# TG O-16:1_18:1_18:2

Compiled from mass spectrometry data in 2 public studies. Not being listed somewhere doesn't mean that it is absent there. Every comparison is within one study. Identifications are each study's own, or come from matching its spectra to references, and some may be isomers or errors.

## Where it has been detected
  inguinal adipose tissue (Mus musculus)	1 study
  perigonadal adipose tissue (Mus musculus)	1 study
  liver (Mus musculus)	1 study
  liver tumor (Mus musculus)	1 study